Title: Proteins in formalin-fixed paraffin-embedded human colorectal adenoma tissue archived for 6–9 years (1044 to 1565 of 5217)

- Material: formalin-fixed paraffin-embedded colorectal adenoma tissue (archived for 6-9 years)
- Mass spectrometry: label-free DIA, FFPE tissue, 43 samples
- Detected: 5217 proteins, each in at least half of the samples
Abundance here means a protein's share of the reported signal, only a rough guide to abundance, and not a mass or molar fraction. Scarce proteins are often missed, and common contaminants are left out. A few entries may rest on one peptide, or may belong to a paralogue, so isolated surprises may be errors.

1044. RAB13: 110 ppm
1045. COL18A1: 110 ppm
1046. RPL36A: 110 ppm
1047. TMX1: 110 ppm
1048. ZGRF1: 110 ppm
1049. DDX39B: 110 ppm
1050. SFXN3: 110 ppm
1051. EIF3E: 110 ppm
1052. DARS2: 110 ppm
1053. ATP5PB: 110 ppm
1054. LYPLA2: 110 ppm
1055. SFN: 110 ppm
1056. PCCB: 100 ppm
1057. TPD52: 100 ppm
1058. UQCRB: 100 ppm
1059. SSRP1: 100 ppm
1060. HDAC7: 100 ppm
1061. RBBP7: 100 ppm
1062. PSMB9: 100 ppm
1063. GARS1: 100 ppm
1064. OXSR1: 100 ppm
1065. SYNGR2: 100 ppm
1066. ILF3: 100 ppm
1067. AK1: 100 ppm
1068. WASF2: 100 ppm
1069. LIMA1: 100 ppm
1070. DERL1: 100 ppm
1071. PON2: 100 ppm
1072. TNKS1BP1: 100 ppm
1073. CTSS: 100 ppm
1074. SCCPDH: 100 ppm
1075. ALDH18A1: 100 ppm
1076. LSR: 100 ppm
1077. DDB1: 100 ppm
1078. TXNL1: 100 ppm
1079. PCCA: 100 ppm
1080. BUB3: 100 ppm
1081. SLC25A12: 100 ppm
1082. CAMK2D: 100 ppm
1083. BRI3BP: 100 ppm
1084. PCNA: 100 ppm
1085. SLC25A6: 100 ppm
1086. TRIO: 100 ppm, detected in 26 of 43
1087. TIMM13: 100 ppm
1088. NDRG2: 100 ppm
1089. B4DLN1 Mitochondrial dicarboxylate carrier: 100 ppm
1090. EIF3F: 100 ppm
1091. OLA1: 100 ppm
1092. AIMP2: 100 ppm
1093. TFG: 100 ppm
1094. ARL6IP5: 100 ppm
1095. RTRAF: 100 ppm
1096. SAMHD1: 100 ppm
1097. UBQLN1: 100 ppm
1098. LBR: 100 ppm
1099. MARS1: 99 ppm
1100. SKP1: 99 ppm
1101. IQGAP2: 99 ppm
1102. CPSF7: 99 ppm
1103. UPF1: 99 ppm
1104. DEK: 99 ppm
1105. PDXK: 99 ppm
1106. SDC1: 99 ppm
1107. NME1: 99 ppm
1108. ARPC5L: 98 ppm
1109. NSFL1C: 98 ppm
1110. NEDD8: 98 ppm, detected in 38 of 43
1111. GLG1: 98 ppm
1112. FUS: 98 ppm
1113. RALGAPA2: 98 ppm
1114. CPNE1: 98 ppm
1115. HMGN1: 98 ppm
1116. CCDC12: 98 ppm, detected in 42 of 43
1117. SF3A1: 98 ppm
1118. CEMIP2: 98 ppm
1119. DCPS: 98 ppm
1120. LUZP1: 98 ppm
1121. CTBP1: 97 ppm
1122. ALDH3A2: 97 ppm
1123. ACAA1: 97 ppm
1124. LSM6: 97 ppm
1125. ARHGEF1: 96 ppm
1126. DAZAP1: 96 ppm
1127. IGHV3OR16-9: 96 ppm, detected in 42 of 43
1128. HNRNPCL3/HNRNPCL1/HNRNPCL4: 96 ppm, detected in 30 of 43
1129. MUC5B: 96 ppm, detected in 42 of 43
1130. TMEM205: 96 ppm
1131. GET3: 96 ppm
1132. NHP2: 96 ppm
1133. NAP1L4: 96 ppm
1134. ALDOC: 96 ppm
1135. EIF2S2: 95 ppm
1136. THRAP3: 95 ppm
1137. EMD: 95 ppm
1138. PRPF8: 95 ppm
1139. AGMAT: 95 ppm
1140. NSUN2: 95 ppm
1141. PLBD1: 95 ppm
1142. THUMPD1: 95 ppm
1143. SEPTIN2: 95 ppm
1144. HNRNPDL: 95 ppm
1145. MYLK: 94 ppm
1146. PLEKHA6: 94 ppm
1147. CA1: 94 ppm
1148. MRPL50: 94 ppm
1149. VPS29: 94 ppm
1150. PADI2: 94 ppm
1151. DPY19L1: 93 ppm
1152. GRB2: 93 ppm
1153. ADH5: 93 ppm
1154. NID1: 93 ppm
1155. PDCD10: 93 ppm
1156. MYO1B: 93 ppm
1157. DPY30: 93 ppm
1158. CSTF2: 93 ppm
1159. EIF3B: 93 ppm
1160. SEPTIN9: 93 ppm
1161. TPSB2/TPSAB1: 93 ppm
1162. GCN1: 93 ppm
1163. TCEA1: 93 ppm
1164. EIF3G: 93 ppm
1165. SCP2: 93 ppm
1166. PFKP: 93 ppm
1167. SULT1B1: 93 ppm, detected in 42 of 43
1168. CDC37: 93 ppm
1169. U2AF2: 92 ppm
1170. IST1: 92 ppm
1171. RPS27: 92 ppm
1172. CTSZ: 92 ppm
1173. NDUFS8: 92 ppm
1174. SPTLC2: 92 ppm
1175. SF1: 92 ppm
1176. LTBP4: 92 ppm
1177. LAMB1: 92 ppm
1178. PPP2R2A: 92 ppm
1179. PPP1CA: 91 ppm
1180. NUTF2: 91 ppm
1181. ACY1: 91 ppm
1182. DBI: 91 ppm
1183. KLC4: 91 ppm
1184. PRPF19: 91 ppm
1185. H1-2: 91 ppm
1186. AIMP1: 91 ppm
1187. TES: 91 ppm
1188. EIF4A2: 91 ppm
1189. SERPINA3: 90 ppm
1190. ACSF3: 90 ppm
1191. SLC25A1: 90 ppm
1192. GNG5: 90 ppm
1193. PABPN1/BCL2L2: 90 ppm
1194. ELOB: 90 ppm
1195. ASL: 90 ppm
1196. ADH1C: 90 ppm, detected in 41 of 43
1197. UBE2D3/UBE2D2: 90 ppm
1198. CD9: 90 ppm
1199. PYGM: 90 ppm
1200. PYM1: 90 ppm
1201. ACBD3: 90 ppm
1202. DNM1L: 89 ppm
1203. CNN2: 89 ppm
1204. VAPB: 89 ppm
1205. STMN1: 89 ppm
1206. SUPT4H1: 89 ppm, detected in 41 of 43
1207. AOC1: 89 ppm
1208. XPNPEP1: 89 ppm
1209. ALDH5A1: 89 ppm
1210. VPS4B: 89 ppm
1211. HK2: 89 ppm
1212. TYMP: 89 ppm
1213. ACAT2: 89 ppm
1214. CBX3: 89 ppm
1215. FAM162A: 88 ppm
1216. FUBP3: 88 ppm
1217. PLOD3: 88 ppm
1218. FASN: 88 ppm
1219. HSPA1L: 88 ppm
1220. RAC2: 88 ppm
1221. APOA2: 88 ppm
1222. FBLN5: 88 ppm
1223. ACTR1A: 88 ppm
1224. SF3B4: 88 ppm
1225. NDUFA10: 88 ppm
1226. OTUB1: 87 ppm
1227. SCAMP2: 87 ppm
1228. SEC23B: 87 ppm
1229. CSE1L: 87 ppm
1230. SRSF10: 87 ppm
1231. OCIAD1: 87 ppm
1232. CEPT1: 87 ppm
1233. PSMC6: 87 ppm
1234. TTC38: 87 ppm
1235. FERMT1: 87 ppm
1236. ZC3HAV1: 86 ppm
1237. NDUFA9: 86 ppm
1238. GRHPR: 86 ppm
1239. GGH: 86 ppm
1240. EPPK1: 86 ppm
1241. YARS1: 86 ppm
1242. RHOA: 86 ppm
1243. RNASET2: 85 ppm
1244. NDUFV1: 85 ppm
1245. TOMM70: 85 ppm
1246. HACD3: 85 ppm
1247. MAVS: 85 ppm
1248. TM9SF3: 85 ppm
1249. PIK3CB: 85 ppm
1250. CST3: 85 ppm
1251. TARS1: 85 ppm
1252. EMC6: 85 ppm
1253. INF2: 85 ppm
1254. SUMF2: 84 ppm
1255. HLA-DRB1: 84 ppm
1256. TMED10: 84 ppm
1257. RAB3D: 84 ppm
1258. ATP6V0D1: 84 ppm
1259. DHRS7: 84 ppm
1260. ETFDH: 84 ppm
1261. NUP93: 83 ppm
1262. PDLIM5: 83 ppm
1263. CTSL: 83 ppm, detected in 39 of 43
1264. LNPK: 83 ppm
1265. G6PD: 83 ppm
1266. PDCD5: 83 ppm
1267. DDX6: 82 ppm
1268. MYOF: 82 ppm
1269. ARL8B: 82 ppm, detected in 42 of 43
1270. S100A13: 82 ppm
1271. CYRIB: 82 ppm
1272. PDCD6: 82 ppm
1273. SNRPF: 82 ppm
1274. GSTK1: 82 ppm
1275. MRPL23: 82 ppm
1276. CTSG: 82 ppm, detected in 39 of 43
1277. SRPRB: 82 ppm
1278. ZNF148: 81 ppm, detected in 41 of 43
1279. SNX12: 81 ppm
1280. RPS15: 81 ppm
1281. SEC23A: 81 ppm
1282. PML: 81 ppm
1283. TAX1BP3: 81 ppm
1284. RAB18: 81 ppm
1285. MRPL9: 81 ppm
1286. TRPM4: 81 ppm
1287. SEC16A: 81 ppm
1288. APOO: 81 ppm
1289. ISOC1: 81 ppm
1290. GNAS: 81 ppm
1291. PGRMC2: 81 ppm
1292. DNAJA3: 81 ppm
1293. ATP6V1A: 81 ppm
1294. UFD1: 80 ppm
1295. KCTD12: 80 ppm
1296. DDRGK1: 80 ppm
1297. TPP1: 80 ppm
1298. IGHV1-3: 80 ppm
1299. PSMD13: 80 ppm
1300. PPP1R7: 80 ppm
1301. HEXA: 80 ppm
1302. SLC39A11: 80 ppm
1303. GNA11: 80 ppm
1304. FUCA1: 80 ppm
1305. TIMM9: 79 ppm
1306. CLU: 79 ppm
1307. PSMD1: 79 ppm
1308. ECHDC1: 79 ppm
1309. A0A1W2PRB8 Cofactor required for Sp1 transcriptional activation subunit 6: 79 ppm
1310. DUT: 79 ppm
1311. PSMF1: 79 ppm, detected in 42 of 43
1312. LGALS3BP: 79 ppm
1313. GMFB: 79 ppm
1314. DDX46: 79 ppm
1315. SIAE: 79 ppm
1316. NDUFB10: 79 ppm
1317. SRRT: 79 ppm
1318. MESD: 79 ppm
1319. NAMPT: 79 ppm
1320. ADD3: 79 ppm
1321. SEC13: 78 ppm
1322. NDUFA2: 78 ppm
1323. LAMC1: 78 ppm
1324. ATG4A: 78 ppm, detected in 36 of 43
1325. ATP2A3: 78 ppm
1326. BCLAF1: 78 ppm
1327. TSTD1: 78 ppm
1328. RAVER1: 78 ppm
1329. KHDRBS3: 78 ppm
1330. S100A4: 78 ppm
1331. SRC: 77 ppm
1332. LAMTOR5: 77 ppm
1333. TCOF1: 77 ppm
1334. KIF13B: 77 ppm
1335. ABHD10: 77 ppm
1336. MFAP2: 77 ppm
1337. CYB5A: 77 ppm
1338. PRPS2: 77 ppm
1339. MRPL49: 77 ppm
1340. PAWR: 77 ppm
1341. SLC12A7: 77 ppm
1342. BZW1: 77 ppm
1343. IGFBP2: 77 ppm
1344. EIF2S3: 77 ppm
1345. MRPL34: 77 ppm
1346. COPZ1: 76 ppm
1347. H2AC11/H2AC7/H2AC20/…: 76 ppm
1348. ANKRD28: 76 ppm
1349. CPD: 76 ppm
1350. FTH1: 76 ppm
1351. CISD2: 76 ppm
1352. NUDT4: 76 ppm
1353. UBR5: 76 ppm
1354. KARS1: 76 ppm
1355. UCHL3: 76 ppm
1356. CASP1: 76 ppm
1357. AP2S1: 76 ppm
1358. MTHFD2: 76 ppm, detected in 39 of 43
1359. PTGFRN: 76 ppm
1360. PRMT5: 76 ppm
1361. EHD2: 75 ppm
1362. AGA: 75 ppm
1363. GOLM2: 75 ppm
1364. VMA21: 75 ppm, detected in 30 of 43
1365. CCL24: 75 ppm, detected in 38 of 43
1366. IARS2: 75 ppm
1367. LMO7: 75 ppm
1368. CAVIN1: 75 ppm
1369. PTMS: 75 ppm
1370. MRPS23: 75 ppm
1371. BAG6: 75 ppm
1372. EPS8L3: 75 ppm
1373. ST14: 75 ppm
1374. EMC1: 75 ppm
1375. SBDS: 75 ppm
1376. GART: 75 ppm
1377. SNAP23: 75 ppm
1378. NDUFB6: 75 ppm
1379. RRS1: 75 ppm
1380. AKR7A3: 75 ppm
1381. RAD23A: 74 ppm
1382. RSU1: 74 ppm
1383. PPP1CB: 74 ppm
1384. LAGE3: 74 ppm
1385. BOLA2: 74 ppm
1386. BROX: 74 ppm
1387. CDV3: 74 ppm
1388. FAM120A: 74 ppm
1389. FKBP4: 74 ppm
1390. CCAR1: 74 ppm
1391. MRPL17: 73 ppm
1392. NAPA: 73 ppm
1393. MACROD1: 73 ppm
1394. IGHV3OR16-12: 73 ppm
1395. PABPC4: 73 ppm
1396. NUDT21: 73 ppm
1397. PSMC4: 73 ppm
1398. COA6: 73 ppm
1399. CORO7: 73 ppm
1400. UBE2I: 73 ppm
1401. CRYZ: 73 ppm
1402. EIF5: 73 ppm
1403. ALDH4A1: 73 ppm
1404. APOA4: 73 ppm
1405. SP100: 72 ppm
1406. CHD4: 72 ppm
1407. STBD1: 72 ppm, detected in 41 of 43
1408. CTSC: 72 ppm
1409. PCMT1: 72 ppm
1410. ADSS2: 72 ppm
1411. PSMD11: 72 ppm
1412. NDUFA4: 72 ppm
1413. VKORC1: 72 ppm
1414. SOD3: 72 ppm
1415. CASP3: 72 ppm
1416. C19orf53: 72 ppm
1417. CHLSN: 72 ppm
1418. CHMP5: 72 ppm
1419. DCN: 72 ppm
1420. CP: 72 ppm
1421. ELAPOR1: 71 ppm
1422. NDUFS7: 71 ppm
1423. ALDH1A3: 71 ppm
1424. PBDC1: 71 ppm
1425. FERMT3: 71 ppm
1426. CLTB: 71 ppm
1427. HEBP1: 71 ppm
1428. NDUFV3: 71 ppm
1429. AHCTF1: 71 ppm
1430. PPFIBP1: 71 ppm, detected in 35 of 43
1431. GDI1: 71 ppm
1432. MRPL19: 71 ppm
1433. TTR: 71 ppm
1434. ATP6V1G1: 70 ppm
1435. TMEM11: 70 ppm
1436. SMARCA5: 70 ppm
1437. LXN: 70 ppm
1438. LARS2: 70 ppm
1439. SCO1: 70 ppm
1440. ORM2: 70 ppm
1441. MCM2: 70 ppm
1442. FHL2: 70 ppm
1443. MRPL37: 70 ppm
1444. LANCL1: 69 ppm
1445. GNAQ: 69 ppm
1446. AFDN: 69 ppm
1447. PSMD7: 69 ppm
1448. MAPK13: 69 ppm
1449. CARS2: 69 ppm
1450. MANF: 69 ppm
1451. ADPRS: 69 ppm
1452. SCRIB: 69 ppm
1453. NNT: 69 ppm
1454. EIF2A: 69 ppm
1455. MYG1: 69 ppm
1456. PLOD1: 69 ppm
1457. MRRF: 69 ppm
1458. SH3GLB1: 69 ppm
1459. UAP1: 69 ppm
1460. SNTB2: 68 ppm
1461. LSM8: 68 ppm
1462. SSR3: 68 ppm
1463. NDUFB8: 68 ppm, detected in 42 of 43
1464. C11orf68: 68 ppm
1465. ERGIC1: 68 ppm
1466. DPP3: 68 ppm
1467. SAP18: 68 ppm
1468. CHMP2A: 68 ppm
1469. LTF: 68 ppm, detected in 42 of 43
1470. SMARCB1: 68 ppm, detected in 42 of 43
1471. UBTF: 68 ppm
1472. LONP1: 68 ppm
1473. UFL1: 67 ppm
1474. CD46: 67 ppm
1475. ACIN1: 67 ppm
1476. MOB4: 67 ppm, detected in 39 of 43
1477. RPS6KA3: 67 ppm
1478. KPNA6: 67 ppm
1479. SLC25A11: 67 ppm
1480. PCNP: 67 ppm
1481. TOP1: 67 ppm
1482. PCYT1A: 67 ppm
1483. ARL6: 67 ppm, detected in 35 of 43
1484. TOP2B: 67 ppm
1485. CLINT1: 67 ppm
1486. AUH: 67 ppm
1487. VPS26A: 67 ppm
1488. SSH3: 66 ppm
1489. BCAP31: 66 ppm
1490. FAHD1: 66 ppm
1491. LUC7L: 66 ppm
1492. BTF3: 66 ppm
1493. NOP2: 66 ppm
1494. NT5C: 66 ppm
1495. VTN: 66 ppm
1496. FDPS: 66 ppm
1497. CSK: 66 ppm
1498. SNRNP200: 66 ppm
1499. GDPD3: 66 ppm, detected in 40 of 43
1500. EIF3J: 66 ppm
1501. DPM3: 66 ppm
1502. DYNC1LI1: 66 ppm
1503. PITRM1: 66 ppm
1504. TWF2: 66 ppm
1505. NPTN: 66 ppm
1506. VAMP2: 66 ppm
1507. NCBP2: 66 ppm
1508. SPCS2: 66 ppm
1509. CRK: 66 ppm
1510. TIMM22: 66 ppm, detected in 41 of 43
1511. EPHB4: 66 ppm
1512. EPHB3: 66 ppm
1513. DCTN1: 65 ppm
1514. MCU: 65 ppm
1515. CNN1: 65 ppm
1516. IDH3G: 65 ppm
1517. TCERG1: 65 ppm
1518. AP2M1: 65 ppm
1519. CACYBP: 65 ppm
1520. HIBCH: 65 ppm
1521. RMDN3: 65 ppm
1522. CYSTM1: 65 ppm, detected in 42 of 43
1523. STAT1: 65 ppm
1524. SUPV3L1: 65 ppm
1525. PTER: 65 ppm
1526. UVRAG: 65 ppm, detected in 42 of 43
1527. ASPSCR1: 65 ppm
1528. PLIN3: 65 ppm
1529. ENSA: 65 ppm
1530. TBL2: 65 ppm
1531. ACSL1: 65 ppm
1532. TJP2: 65 ppm
1533. NUDC: 65 ppm
1534. TAP1: 65 ppm
1535. BID: 65 ppm
1536. ABCF1: 65 ppm
1537. HPRT1: 64 ppm
1538. LMF1: 64 ppm
1539. TMEM43: 64 ppm
1540. RAB8A: 64 ppm
1541. SART3: 64 ppm
1542. MCM7: 64 ppm
1543. EPHX1: 64 ppm
1544. SRP68: 64 ppm
1545. DDI2: 64 ppm
1546. IPO5: 64 ppm
1547. HLA-DPB1: 64 ppm
1548. GMPPA: 64 ppm
1549. SMAP1: 64 ppm
1550. LLGL2: 64 ppm
1551. BGN: 64 ppm
1552. CES2: 64 ppm
1553. ESYT2: 64 ppm
1554. LARP1: 64 ppm
1555. EMILIN1: 63 ppm
1556. PUS1: 63 ppm
1557. ARPIN: 63 ppm
1558. CPOX: 63 ppm
1559. EPHX2: 63 ppm
1560. SURF4: 63 ppm
1561. ABCC3: 63 ppm
1562. PGP: 63 ppm
1563. PNP: 63 ppm
1564. SMC1A: 63 ppm
1565. SH3GLB2: 63 ppm